# Sus scrofa PYCR3 Pyrroline-5-carboxylate reductase

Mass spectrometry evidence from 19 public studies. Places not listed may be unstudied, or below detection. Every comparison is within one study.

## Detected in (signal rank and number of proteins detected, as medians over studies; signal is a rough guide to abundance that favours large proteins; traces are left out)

• pancreas [no. 720 of 6500 (2 studies, 710 to 740)]
• pancreatic ductal organoids [no. 1100 of 8300 (1 study)]
• lung [no. 920 of 4600 (1 study)]
• liver [no. 1100 of 5600 (1 study)]
• caudate nucleus [no. 1100 of 5100 (1 study)]
• IPEC-J2 cells (Sus scrofa with Salmonella enterica) [no. 730 of 2100 (1 study)]
• cerebral cortex [no. 1100 of 4600 (1 study)]
• pituitary gland [no. 1400 of 6400 (1 study)]
• IPEC-J2 cells [no. 1000 of 2000 (1 study)]
• kidney [no. 1300 of 3300 (1 study)]
• cecum [no. 1500 of 3500 (1 study)]
• lung [no. 1700 of 4200 (2 studies, 1500 to 1900)]
• sperm [no. 1100 of 1800 (1 study)]
• lung lower lobe [no. 1500 of 3200 (1 study)]
• proximal colon [no. 1700 of 3500 (1 study)]
• airway leukocytes [no. 1500 of 2400 (1 study)]
• lung upper lobe [no. 1700 of 2900 (1 study)]
• duodenum [no. 1800 of 3500 (1 study)]
• endometrium [no. 2300 of 5100 (1 study)]
• stomach pylorus [no. 2000 of 3000 (1 study)]
• ileum [no. 2100 of 3300 (1 study)]
• longissimus dorsi muscle [no. 2600 of 5100 (1 study)]
• anterior pituitary cells [no. 4000 of 6400 (1 study)]

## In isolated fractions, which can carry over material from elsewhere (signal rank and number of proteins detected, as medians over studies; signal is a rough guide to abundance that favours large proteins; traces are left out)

• small intestine, decellularized extracellular matrix [no. 190 of 730 (1 study)]

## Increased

• skeletal muscle (tibialis cranialis) of 3.5-month-old pigs; Duchenne muscular dystrophy model (DMD exon 52 deletion) vs wild type: 1.9-fold (n=3)